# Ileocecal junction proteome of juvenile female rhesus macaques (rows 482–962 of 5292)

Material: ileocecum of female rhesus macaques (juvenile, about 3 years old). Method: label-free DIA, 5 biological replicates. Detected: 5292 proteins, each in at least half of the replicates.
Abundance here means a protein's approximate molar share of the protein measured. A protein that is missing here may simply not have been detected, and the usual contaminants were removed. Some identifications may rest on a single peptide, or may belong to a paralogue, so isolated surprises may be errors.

PRKDC (DNA-dependent protein kinase catalytic subunit): 170 ppm; PLS3 (Plastin-3): 170 ppm; HSD11B2 (11-beta-hydroxysteroid dehydrogenase type 2): 170 ppm; sprn (Shadow of prion protein): 170 ppm; F6ZLR4: 170 ppm; SAMHD1 (Deoxynucleoside triphosphate triphosphohydrolase SAMHD1): 170 ppm; DHX9 (ATP-dependent RNA helicase A): 170 ppm; A0A059TER6 (Microtubule-associated protein): 170 ppm; RPS19 (Small ribosomal subunit protein eS19): 160 ppm; GNB1 (Guanine nucleotide-binding protein G(I)/G(S)/G(T) subunit beta-1): 160 ppm; EGK_01867 (Laminin subunit gamma-1): 160 ppm; A0A1D5QMI0: 160 ppm; A0A1D5QP73: 160 ppm; A0A1D5QMG1: 160 ppm; ARPC2 (Arp2/3 complex 34 kDa subunit): 160 ppm; ETHE1 (Persulfide dioxygenase ETHE1, mitochondrial): 160 ppm; MYO1C (Unconventional myosin-Ic): 160 ppm; PSIP1 (PC4 and SFRS1-interacting protein): 160 ppm; KMT2B (Histone-lysine N-methyltransferase): 160 ppm; NDUFV1 (NADH dehydrogenase [ubiquinone] flavoprotein 1, mitochondrial): 160 ppm; A2M (Alpha-2-macroglobulin): 160 ppm; LMOD1 (Leiomodin-1): 160 ppm; SDHA (Succinate dehydrogenase [ubiquinone] flavoprotein subunit, mitochondrial): 160 ppm; DBI (Acyl-CoA-binding protein): 160 ppm; NDUFA9 (NADH dehydrogenase [ubiquinone] 1 alpha subcomplex subunit 9, mitochondrial): 160 ppm; ARPC5 (Actin-related protein 2/3 complex subunit 5): 160 ppm; G7NCJ8: 160 ppm; SERPINH1 (Serpin H1): 160 ppm.
F7G580: 160 ppm; A0A1D5QE93 (VWFD domain-containing protein): 150 ppm; EGK_11172 (Ig-like domain-containing protein): 150 ppm; RPL27 (60S ribosomal protein L27): 150 ppm; TMEM198 (Transmembrane protein 198): 150 ppm; MCAM (Cell surface glycoprotein MUC18): 150 ppm; EGK_21185 (NAD(P) transhydrogenase, mitochondrial): 150 ppm; EGK_08570 (Dynein light chain): 150 ppm; XAB2 (Pre-mRNA-splicing factor SYF1): 150 ppm; HNRNPH1 (Heteroous nuclear ribonucleoprotein H1): 150 ppm; RPL32 (Ribosomal protein L32): 150 ppm; RPL35 (Large ribosomal subunit protein uL29): 150 ppm; PPP1CA (Serine/threonine-protein phosphatase): 150 ppm; XRCC6 (X-ray repair cross-complementing protein 6): 150 ppm; SLC25A10 (Mitochondrial dicarboxylate carrier): 150 ppm; FASN (Fatty acid synthase): 150 ppm; CORO1B (Coronin): 150 ppm; LOC719242 (Large ribosomal subunit protein eL20): 150 ppm; MAPK3 (Mitogen-activated protein kinase): 150 ppm; F6TSQ5: 150 ppm; HNRNPM (Heterogeneous nuclear ribonucleoprotein M): 150 ppm; RPL4 (Large ribosomal subunit protein uL4): 150 ppm; A0A1D5Q1D2: 150 ppm; A0A1D5QGP4: 150 ppm; A0A1D5QAA8: 150 ppm; EGK_14422 (Tubulin beta chain): 140 ppm; LRPPRC (Leucine-rich PPR motif-containing protein, mitochondrial): 140 ppm; EGK_16080 (Peptidyl-prolyl cis-trans isomerase): 140 ppm.
DDX3X (RNA helicase): 140 ppm; A0A1D5QCJ6: 140 ppm; ETFA (Electron transfer flavoprotein subunit alpha): 140 ppm; EGK_04932 (Collagen alpha-3(VI) chain): 140 ppm; SND1 (Staphylococcal nuclease domain-containing protein): 140 ppm; F6XR95: 140 ppm; GTF3C4 (Ral transcription factor IIIC subunit 4): 140 ppm; LYPLA1 (Acyl-protein thioesterase 1): 140 ppm; EGK_14701 (RNA helicase): 140 ppm; DLD (Dihydrolipoyl dehydrogenase): 140 ppm; BANF1 (Barrier-to-autointegration factor): 140 ppm; SFPQ (Splicing factor proline and glutamine rich): 140 ppm; FERMT2 (Fermitin family homolog 2 isoform 2): 140 ppm; SOD3 (Superoxide dismutase [Cu-Zn]): 140 ppm; PPP2CB (Serine/threonine-protein phosphatase): 140 ppm; CA2 (Carbonic anhydrase): 140 ppm; CORO1C (Coronin): 140 ppm; EGK_16176 (Fibrinogen alpha chain): 140 ppm; KHSRP (Far upstream element-binding protein 2): 140 ppm; PSMA4 (Proteasome subunit alpha type): 140 ppm; TCP1 (T-complex protein 1 subunit alpha): 140 ppm; CCT7 (T-complex protein 1 subunit eta): 140 ppm; A0A1D5RCC2: 140 ppm; VPS35 (Vacuolar protein sorting-associated protein 35): 140 ppm; CYC1 (Cytochrome c1, heme protein, mitochondrial): 140 ppm; H9H302 (Immunoglobulin lambda variable 3-9): 140 ppm; EGK_03786 (Proliferation-associated protein 2G4): 140 ppm; PDCD6IP (Programmed cell death 6-interacting protein): 140 ppm.
A0A1D5QW22: 140 ppm; RPS11 (Small ribosomal subunit protein uS17): 140 ppm; CCT4 (T-complex protein 1 subunit delta): 140 ppm; GNA13 (G protein subunit alpha 13): 130 ppm; HNRNPUL2 (Heterogeneous nuclear ribonucleoprotein U-like protein 2): 130 ppm; A0A1D5QNX0 (Small ribosomal subunit protein eS17): 130 ppm; HK1 (Hexokinase-2): 130 ppm; EGK_03116 (NADH-cytochrome b5 reductase): 130 ppm; F6RVK6: 130 ppm; LAMB2 (Laminin subunit beta-2): 130 ppm; RPL5 (Large ribosomal subunit protein uL18): 130 ppm; S100P (S100 calcium binding protein P): 130 ppm; DLAT (Dihydrolipoamide acetyltransferase component of pyruvate dehydrogenase complex): 130 ppm; SLC43A3 (Solute carrier family 43 member 3): 130 ppm; EGK_08670 (Keratin, type I cytoskeletal 20): 130 ppm; DHRS1 (Dehydrogenase/reductase SDR family member 1): 130 ppm; OAT (Ornithine aminotransferase): 130 ppm; PGM1 (Phosphoglucomutase 1): 130 ppm; A0A1I7Q478: 130 ppm; G7MS41: 130 ppm; TST (Sulfurtransferase): 130 ppm; CES1 (Carboxylic ester hydrolase): 130 ppm; ACADS (Short-chain specific acyl-CoA dehydrogenase, mitochondrial): 130 ppm; A0A1D5Q0H4: 120 ppm; HNRNPF (Heterogeneous nuclear ribonucleoprotein F): 120 ppm; EGK_04078 (Leukotriene A(4) hydrolase): 120 ppm; ILF3 (Interleukin enhancer binding factor 3): 120 ppm; SPTAN1 (Spectrin alpha chain, non-erythrocytic 1): 120 ppm.
EGK_07765 (Cytochrome c): 120 ppm; ATP8 (ATP synthase complex subunit 8): 120 ppm; DYNC1H1 (Cytoplasmic dynein 1 heavy chain 1): 120 ppm; F7BKH1: 120 ppm; PDLIM4 (PDZ and LIM domain protein 4): 120 ppm; EGK_18824 (Glutathione reductase): 120 ppm; CMPK1 (UMP-CMP kinase): 120 ppm; A0A1D5QGS0: 120 ppm; AKR1B1 (aldose reductase): 120 ppm; ST13 (ST13 Hsp70 interacting protein): 120 ppm; AKR1D1 (Aldo-keto reductase family 1 member D1): 120 ppm; HPX (Hemopexin): 120 ppm; F6VS17: 120 ppm; HEXB (Beta-hexosaminidase): 120 ppm; HSD17B4 (Peroxisomal multifunctional enzyme type 2): 120 ppm; GOT1 (Aspartate aminotransferase): 120 ppm; EXOC3L2 (Exocyst complex component 3 like 2): 120 ppm; RNASE3 (Eosinophil cationic protein): 120 ppm; LMAN2 (Lectin, mannose binding 2): 120 ppm; NDUFB10 (NADH dehydrogenase [ubiquinone] 1 beta subcomplex subunit 10): 120 ppm; TTR (Transthyretin): 120 ppm; EGK_16596 (Ceramide transfer protein): 120 ppm; TUBA1B (Tubulin alpha chain): 120 ppm; GMDS (GDP-mannose 4,6 dehydratase): 120 ppm; A0A1D5Q6M3: 120 ppm; WARS (Tryptophan--tRNA ligase, cytoplasmic): 120 ppm; EDF1 (Endothelial differentiation-related factor 1): 120 ppm; PLG (Plasminogen): 120 ppm.
PDLIM1 (PDZ and LIM domain 1): 120 ppm; A0A1D5Q473: 120 ppm; A0A1D5QEI2: 120 ppm; ILF2 (Interleukin enhancer-binding factor 2): 120 ppm; FUBP1 (Far upstream element-binding protein 1): 120 ppm; SRSF7 (Serine and arginine rich splicing factor 7): 120 ppm; EGK_12054 (Coatomer subunit beta'): 110 ppm; EGK_12095 (Serotransferrin): 110 ppm; ADH5 (S-(hydroxymethyl)glutathione dehydrogenase): 110 ppm; DECR1 (2,4-dienoyl-CoA reductase [(3E)-enoyl-CoA-producing], mitochondrial): 110 ppm; FABP6 (Fatty acid binding protein 6): 110 ppm; EGK_19480 (Peptidyl-prolyl cis-trans isomerase): 110 ppm; RPLP2 (Large ribosomal subunit protein P2): 110 ppm; Mamu-DRB (MHC class II antigen): 110 ppm; FBL (Fibrillarin): 110 ppm; RPL26L1 (60S ribosomal protein L26-like 1): 110 ppm; MAL2 (Mal, T cell differentiation protein 2): 110 ppm; NUDT3 (Small ribosomal subunit protein eS10): 110 ppm; ITGA5 (Integrin alpha-5): 110 ppm; A0A1D5QSQ7: 110 ppm; CYB5A (Cytochrome b5): 110 ppm; TRIM72 (RNA-binding protein FUS): 110 ppm; F7GF13: 110 ppm; A0A1D5Q732: 110 ppm; A0A1D5Q9M8: 110 ppm; COPA (Coatomer subunit alpha): 110 ppm; F6XPQ9: 110 ppm; A0A1D5QB83: 110 ppm.
EGK_21164 (Ig-like domain-containing protein): 110 ppm; F7BS81: 110 ppm; HNRNPL (Heteroous nuclear ribonucleoprotein L): 110 ppm; RAD23B (UV excision repair protein RAD23): 110 ppm; CYFIP1 (Cytoplasmic FMR1-interacting protein 1 isoform a): 110 ppm; A0A1D5RC49: 110 ppm; A0A1D5QEU0: 110 ppm; F7AZF0: 110 ppm; F6SHW5: 110 ppm; SLC25A6 (ADP/ATP translocase): 110 ppm; SNRPD3 (Small nuclear ribonucleoprotein Sm D3): 110 ppm; CD44 (CD44 antigen): 110 ppm; PPP2R1A (Protein phosphatase 2 scaffold subunit Aalpha): 110 ppm; DNM2 (Dynamin-2): 110 ppm; G7NEW8: 110 ppm; MTHFD1 (C-1-tetrahydrofolate synthase, cytoplasmic): 110 ppm; A0A1D5Q4K0: 100 ppm; PSMA5 (Proteasome subunit alpha type): 100 ppm; A0A1D5R5G3 (EF-hand domain-containing protein): 100 ppm; GJA8 (Gap junction protein): 100 ppm; VWA7 (von Willebrand factor A domain containing 7): 100 ppm; A0A1D5QAK7: 100 ppm; A0A1D5Q8W3: 100 ppm; Mamu-B (MHC class I antigen): 100 ppm; A0A1D5Q4F5: 100 ppm; AKAP11 (A-kinase anchoring protein 11): 100 ppm; RALY (RALY heteroous nuclear ribonucleoprotein): 100 ppm; BGN (Biglycan): 100 ppm.
KPNB1 (Importin subunit beta-1): 100 ppm; PSMA1 (Proteasome subunit alpha type): 100 ppm; EGK_06115 (Neuroblast differentiation-associated protein AHNAK): 100 ppm; F7GKI2: 100 ppm; A0A1D5R0K1: 100 ppm; NDUFA2 (NADH dehydrogenase [ubiquinone] 1 alpha subcomplex subunit 2): 100 ppm; SEPTIN9 (Septin 9): 100 ppm; A0A1D5QQ28: 100 ppm; A0A1D5Q138: 100 ppm; ATIC (Bifunctional purine biosynthesis protein ATIC): 100 ppm; PLP2 (Proteolipid protein 2): 100 ppm; ANXA7 (Annexin): 100 ppm; HIST1H4H (Histone H4): 100 ppm; A0A1D5Q082: 100 ppm; SEPTIN8 (Septin): 100 ppm; H2AC12 (Histone H2A): 100 ppm; A0A1D5RBT1 (Chromosome 15 open reading frame 48): 100 ppm; Mamu-A1 (MHC class I antigen): 100 ppm; H9H2M7: 100 ppm; A0A1D5RDG0: 99 ppm; A0A1D5R4Q7: 99 ppm; EGK_04781 (Tensin-1): 99 ppm; SSR1 (Translocon-associated protein subunit alpha): 99 ppm; CTNND1 (Catenin delta 1): 98 ppm; PSMA7 (Proteasome subunit alpha type): 98 ppm; SYPL1 (Synaptophysin like 1): 98 ppm; A0A1D5Q284: 97 ppm; PSMA3 (Proteasome subunit alpha type): 97 ppm.
CDC37 (Hsp90 co-chaperone Cdc37): 97 ppm; GC (Vitamin D-binding protein): 97 ppm; COL15A1 (Collagen alpha-1(XV) chain): 96 ppm; SLC25A24 (Mitochondrial adenyl nucleotide antiporter SLC25A24): 96 ppm; A0A0H4LFQ0 (Immunglobulin light chain variable region): 96 ppm; EGK_04990 (Protein phosphatase 1 regulatory subunit 7): 96 ppm; RPL30 (Large ribosomal subunit protein eL30): 96 ppm; LRP2 (Low-density lipoprotein receptor-related protein 2): 96 ppm; TMT1A (Thiol methyltransferase 1A): 96 ppm; EGK_07498 (Endoplasmic reticulum resident protein 44): 95 ppm; GDI1 (Rab GDP dissociation inhibitor): 95 ppm; PSMB4 (Proteasome subunit beta): 95 ppm; LRRC59 (Leucine-rich repeat-containing protein 59): 95 ppm; CAND1 (Cullin associated and neddylation dissociated 1): 94 ppm; S100A4 (Protein S100): 94 ppm; PPA1 (Inorganic pyrophosphatase): 94 ppm; SPR (Sepiapterin reductase): 94 ppm; PPIF (Peptidyl-prolyl cis-trans isomerase): 94 ppm; ACO1 (Cytoplasmic aconitate hydratase): 94 ppm; APRT (Adenine phosphoribosyltransferase): 93 ppm; HBA (Hemoglobin subunit alpha): 93 ppm; EGK_14119 (Filamin-C): 93 ppm; BSG (Basigin): 93 ppm; A0A1D5R3V0: 93 ppm; A0A1D5QFN7: 92 ppm; GLO1 (Lactoylglutathione lyase): 92 ppm; ANP32A (Acidic leucine-rich nuclear phosphoprotein 32 family member): 92 ppm; HNRNPH3 (Heterogeneous nuclear ribonucleoprotein H3 isoform a): 92 ppm.
RRAS (RAS related): 92 ppm; GMPR2 (GMP reductase): 92 ppm; LAMA4 (Laminin subunit alpha-4): 92 ppm; PCBD1 (Pterin-4-alpha-carbinolamine dehydratase): 91 ppm; RHOA (Ras homolog family member A): 91 ppm; NT5DC1 (5'-nucleotidase domain-containing protein 1): 91 ppm; HNRNPA0 (Heterogeneous nuclear ribonucleoprotein A0): 91 ppm; ARPC3 (Actin-related protein 2/3 complex subunit 3): 91 ppm; EIF6 (Eukaryotic translation initiation factor 6): 91 ppm; TNFAIP8L1 (Tumor necrosis factor alpha-induced protein 8-like protein 1): 90 ppm; EIF4H (Eukaryotic translation initiation factor 4H): 90 ppm; UGP2 (UTP--glucose-1-phosphate uridylyltransferase): 90 ppm; HP1BP3 (Heterochromatin protein 1-binding protein 3): 90 ppm; ESYT1 (Extended synaptotagmin-1): 90 ppm; USMG5 (Up-regulated during skeletal muscle growth protein 5): 89 ppm; F6Y7M3: 89 ppm; SPCS2 (Signal peptidase complex subunit 2): 89 ppm; ECI1 (Enoyl-CoA delta isomerase 1, mitochondrial): 89 ppm; F7HAK4: 89 ppm; LANCL1 (Glutathione S-transferase LANCL1): 89 ppm; FKBP2 (peptidylprolyl isomerase): 88 ppm; A0A1D5Q045: 88 ppm; LOC114669765 (Sulfotransferase): 88 ppm; ARHGAP1 (Rho GTPase activating protein 1): 88 ppm; EGK_03985 (Transmembrane protein 43): 87 ppm; A0A1D5R999: 87 ppm; CTSZ (Cathepsin Z): 87 ppm; F7DV12: 87 ppm.
NPEPPS (Aminopeptidase): 87 ppm; ACADVL (Very long-chain specific acyl-CoA dehydrogenase, mitochondrial): 87 ppm; RAC2 (small monomeric GTPase): 87 ppm; F6SPT7: 86 ppm; HARS1 (Histidine--tRNA ligase, cytoplasmic): 86 ppm; F7GX08: 86 ppm; NACA (Nascent polypeptide associated complex subunit alpha): 85 ppm; UCHL1 (Ubiquitin carboxyl-terminal hydrolase): 85 ppm; F6QPG9: 85 ppm; TMED9 (Transmembrane emp24 domain-containing protein 9): 85 ppm; RAB2A (small monomeric GTPase): 84 ppm; EGK_10612 (VWFD domain-containing protein): 84 ppm; A0A1D5Q686: 84 ppm; PRKCSH (Glucosidase 2 subunit beta): 83 ppm; A0A1D5QKU8: 83 ppm; HM13 (Histocompatibility minor 13): 83 ppm; SUB1 (Activated RNA polymerase II transcriptional coactivator p15): 83 ppm; CAMK2D (calcium/calmodulin-dependent protein kinase): 83 ppm; CCT5 (T-complex protein 1 subunit epsilon): 83 ppm; SNX3 (Sorting nexin-3): 83 ppm; A0A1D5Q490: 83 ppm; A0A1D5Q585: 83 ppm; ELAVL1 (ELAV-like protein): 82 ppm; EGK_05014 (Low molecular weight phosphotyrosine protein phosphatase): 82 ppm; CYP4F8 (Cytochrome P450 family 4 subfamily F member 8): 82 ppm; ALDH9A1 (4-trimethylaminobutyraldehyde dehydrogenase): 82 ppm; A0A1D5RBE4: 82 ppm; EGK_18791 (Onconeuronal antigen Ma2): 81 ppm.
LOC718677 (TGF-beta family profile domain-containing protein): 81 ppm; DCTN2 (Dynactin subunit 2): 81 ppm; DUSP3 (Dual specificity protein phosphatase): 81 ppm; A0A1D5Q0T7: 81 ppm; NUTF2 (Nuclear transport factor 2): 81 ppm; EGK_01923 (Cell surface A33 antigen): 81 ppm; NDUFB4 (NADH dehydrogenase [ubiquinone] 1 beta subcomplex subunit 4): 80 ppm; TTC38 (Tetratricopeptide repeat protein 38): 80 ppm; SPINK1 (Serine peptidase inhibitor Kazal type 1): 80 ppm; Mamu-DRA1 (MHC class II antigen): 80 ppm; F7ESV5: 80 ppm; QARS1 (Glutamine--tRNA ligase): 80 ppm; F7F0H8: 80 ppm; KHDRBS1 (KH domain-containing, RNA-binding, signal transduction-associated protein 1): 80 ppm; EGK_10871 (U1 small nuclear ribonucleoprotein 70 kDa): 79 ppm; F6W4Z5: 79 ppm; CAPN2 (Calpain-2 catalytic subunit): 79 ppm; CNN2 (Calponin): 79 ppm; NDUFA10 (NADH dehydrogenase [ubiquinone] 1 alpha subcomplex subunit 10, mitochondrial): 79 ppm; F7BC73 (15-oxoprostaglandin 13-reductase): 78 ppm; ALDH7A1 (Alpha-aminoadipic semialdehyde dehydrogenase): 78 ppm; A0A1D5RJN2: 78 ppm; FBLN1 (Fibulin-1): 78 ppm; VAPA (Vesicle-associated membrane protein-associated protein A): 78 ppm; CCT2 (T-complex protein 1 subunit beta): 78 ppm; ATP2A2 (Calcium-transporting ATPase): 77 ppm; DDAH1 (Dimethylarginine dimethylaminohydrolase 1): 77 ppm; A0A1D5QQW6: 77 ppm.
UBR4 (Ubiquitin protein ligase E3 component n-recognin 4): 76 ppm; TMED10 (Transmembrane emp24 domain-containing protein 10): 76 ppm; COL18A1 (Collagen alpha-1(XVIII) chain isoform 2): 76 ppm; NDUFA13 (NADH dehydrogenase [ubiquinone] 1 alpha subcomplex subunit 13): 76 ppm; PPA2 (Inorganic pyrophosphatase): 76 ppm; SSBP1 (Single-stranded DNA-binding protein, mitochondrial): 75 ppm; H1-10 (H1.10 linker histone): 75 ppm; S100A11 (Protein S100): 75 ppm; FSCN1 (Fascin): 75 ppm; DDB1 (DNA damage-binding protein 1): 75 ppm; A0A1D5Q7N3: 75 ppm; FANCI (FA complementation group I): 75 ppm; DNM3 (Dynamin-3): 74 ppm; F6RSH7: 74 ppm; ACTN2 (F-actin cross-linking protein): 74 ppm; NUP133 (Nucleoporin 133): 74 ppm; EGK_17166 (Clathrin light chain): 74 ppm; ARL6IP5 (PRA1 family protein): 74 ppm; SFXN3 (Sidoreflexin): 74 ppm; DARS1 (Aspartate--tRNA ligase, cytoplasmic): 74 ppm; FBLN5 (Fibulin-5): 74 ppm; PDLIM7 (PDZ and LIM domain protein 7): 74 ppm; TINAGL1 (Tubulointerstitial nephritis antigen-like isoform 1): 74 ppm; ERICH3 (Quinone oxidoreductase): 74 ppm; F7GJL7: 73 ppm; PTPA (Serine/threonine-protein phosphatase 2A activator): 73 ppm; LGALS17C (Galectin): 73 ppm; F7C2N6: 73 ppm.
A0A1D5QPT2: 73 ppm; EGK_08613 (Carbonic anhydrase): 73 ppm; TWF1 (Twinfilin-1): 73 ppm; MAT2A (S-adenosylmethionine synthase): 73 ppm; SRSF4 (Serine and arginine rich splicing factor 4): 73 ppm; RBBP4 (RB binding protein 4, chromatin remodeling factor): 73 ppm; A0A1D5Q507: 73 ppm; A0A1D5QUZ8: 73 ppm; A0A1D5QYW6: 73 ppm; A0A1D5RED3: 72 ppm; RAB32 (Ras-related protein Rab): 72 ppm; RTN3 (Reticulon): 72 ppm; A0A1D5QD61: 72 ppm; F7HEQ3: 72 ppm; LOC705696 (Eukaryotic translation initiation factor 3 subunit C): 72 ppm; CRIP2 (Cysteine-rich protein 2): 72 ppm; LSP1 (Lymphocyte specific protein 1): 72 ppm; PYGB (Alpha-1,4 glucan phosphorylase): 72 ppm; A0A1D5QB27: 72 ppm; EGK_07308 (Protein SET): 72 ppm; COPG1 (Coatomer subunit gamma): 71 ppm; A0A1D5QAU7: 71 ppm; MPST (Sulfurtransferase): 71 ppm; NOC2L (NOC2 like nucleolar associated transcriptional repressor): 71 ppm; RRBP1 (Ribosome-binding protein 1): 71 ppm; EIF2S3 (protein-synthesizing GTPase): 70 ppm; EGK_20887 (Lysosome-associated membrane glycoprotein 2): 70 ppm; ALYREF (Aly/REF export factor): 70 ppm.
F7FVR3: 70 ppm; IMMT (MICOS complex subunit MIC60): 70 ppm; A0A1D5QLC1: 70 ppm; CNDP1 (Cytosolic non-specific dipeptidase): 70 ppm; NONO (Non-POU domain-containing octamer-binding protein): 70 ppm; A0A1D5R8W0: 70 ppm; HSPA4 (Heat shock 70 kDa protein 4): 70 ppm; MZB1 (Plasma cell-induced resident endoplasmic reticulum protein): 70 ppm; EGK_13050 (Estradiol 17-beta-dehydrogenase 2): 70 ppm; NIT2 (Omega-amidase NIT2): 69 ppm; GALM (Aldose 1-epimerase): 69 ppm; ALDOC (Fructose-bisphosphate aldolase): 69 ppm; EGK_14448 (Peptidyl-prolyl cis-trans isomerase): 69 ppm; DDAH2 (DDAH family member 2, ADMA-independent): 69 ppm; A0A1D5RGJ9: 69 ppm; RTRAF (RNA transcription, translation and transport factor protein): 69 ppm; A0A1D5QZ96: 69 ppm; EPX (Eosinophil peroxidase): 69 ppm; A0A1D5QIE6: 69 ppm; BLVRA (Biliverdin reductase A): 68 ppm; F7FBU3: 68 ppm; KARS (Lysine--tRNA ligase): 68 ppm; DYNLRB1 (Dynein light chain roadblock): 68 ppm; PRDX4 (thioredoxin-dependent peroxiredoxin): 68 ppm; MEIOC (Meiosis specific with coiled-coil domain): 68 ppm; EGK_17651 (Pyruvate kinase): 68 ppm; GM2A (Ganglioside GM2 activator): 67 ppm; OGDH (2-oxoglutarate dehydrogenase complex component E1): 67 ppm.
F6VSH3: 67 ppm; GRB2 (Growth factor receptor-bound protein 2): 67 ppm; F6W0F3 (Large ribosomal subunit protein eL34): 67 ppm; ACTR1A (Actin related protein 1A): 66 ppm; CA1 (Carbonic anhydrase): 66 ppm; F7HI62 (Microtubule-associated proteins 1A/1B light chain 3B): 66 ppm; EGK_21465 (Large ribosomal subunit protein eL33): 66 ppm; PSMB9 (Proteasome subunit beta): 66 ppm; SSPN (Sarcospan): 66 ppm; BDH1 (D-beta-hydroxybutyrate dehydrogenase, mitochondrial): 66 ppm; SDHB (Succinate dehydrogenase [ubiquinone] iron-sulfur subunit, mitochondrial): 66 ppm; RTCB (RNA-splicing ligase RtcB homolog): 66 ppm; EGK_00311 (NADP-dependent oxidoreductase domain-containing protein): 66 ppm; A0A1D5Q3Z5: 66 ppm; EIF2S1 (Eukaryotic translation initiation factor 2 subunit 1): 66 ppm; GPD1L (Glycerol-3-phosphate dehydrogenase [NAD(+)]): 65 ppm; CMBL (Carboxymethylenebutenolidase homolog): 65 ppm; EGK_04326 (GOLD domain-containing protein): 65 ppm; CACYBP (Calcyclin-binding protein): 65 ppm; LOC723314 (Uncharacterized protein): 65 ppm; NDUFS5 (NADH dehydrogenase [ubiquinone] iron-sulfur protein 5): 65 ppm; EGK_08523 (Medium-chain acyl-CoA ligase ACSF2, mitochondrial): 64 ppm; F6VZ47: 64 ppm; PCMT1 (Protein-L-isoaspartate O-methyltransferase): 64 ppm; U2AF2 (Splicing factor U2AF subunit): 64 ppm; OGDHL (2-oxoglutarate dehydrogenase-like, mitochondrial): 64 ppm; F6TCP3 (Platelet-activating factor acetylhydrolase IB subunit alpha1): 64 ppm; NDEL1 (Nuclear distribution protein nudE-like 1): 64 ppm.
A0A1D5Q2R6 (Purine rich element binding protein A): 64 ppm; ACTR2 (Actin-related protein 2): 64 ppm; GNAI3 (G protein subunit alpha i3): 64 ppm; EGK_13264 (Carbonyl reductase (NADPH)): 64 ppm; HKDC1 (hexokinase): 64 ppm; SNRPB (Small nuclear ribonucleoprotein-associated protein): 64 ppm; ADD1 (Alpha-adducin): 63 ppm; A0A1D5Q933: 63 ppm; THEM4 (Acyl-coenzyme A thioesterase THEM4): 63 ppm; PAFAH1B1 (Platelet-activating factor acetylhydrolase IB subunit alpha): 63 ppm; HMGA1 (High mobility group protein HMG-I/HMG-Y): 63 ppm; A0A1D5QL29: 63 ppm; KRAS (small monomeric GTPase): 62 ppm; ALDH6A1 (Methylmalonate-semialdehyde/malonate-semialdehyde dehydrogenase [acylating], mitochondrial): 62 ppm; CLIC4 (Chloride intracellular channel protein): 62 ppm; F7D0N2: 62 ppm; A0A1D5R1M9 (S-phase kinase-associated protein 1): 62 ppm; F7G702: 62 ppm; COMT (Catechol O-methyltransferase): 62 ppm; A0A0H4LDU5 (Immunglobulin light chain variable region): 62 ppm; A0A1D5QU61: 61 ppm; ARHGDIA (Rho GDP-dissociation inhibitor 1): 61 ppm; H9H523 (Ig-like domain-containing protein): 61 ppm; SUCLA2 (Succinate--CoA ligase [ADP-forming] subunit beta, mitochondrial): 61 ppm; LIPA (Lipase): 61 ppm; A0A1D5RBQ9: 61 ppm; KCTD12 (BTB/POZ domain-containing protein KCTD12): 61 ppm; EPRS (Bifunctional glutamate/proline--tRNA ligase): 61 ppm.
TOMM20 (Mitochondrial import receptor subunit TOM20 homolog): 61 ppm; MATR3 (Matrin-3): 61 ppm; A0A1D5Q0F3: 60 ppm; DHX15 (ATP-dependent RNA helicase DHX15): 60 ppm; EGK_15656 (Large ribosomal subunit protein uL6): 60 ppm.